## Bacillus subtilis ykuK (Uncharacterized protein YkuK) [O34776]

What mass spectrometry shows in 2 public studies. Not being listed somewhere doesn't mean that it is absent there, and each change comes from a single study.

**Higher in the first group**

- 60 min at 54 °C vs before heat shock, wild type [Bacillus subtilis cultures grown in LB medium at 37 °C]: quantified only in WT 60 min (n=3)
- 20 h vs 8 h of biofilm growth [pellicle biofilm of Bacillus subtilis NCIB 3610]: 2.7x (n=3)
- 32 h vs 8 h of biofilm growth [pellicle biofilm of Bacillus subtilis NCIB 3610]: 2.6x (n=3)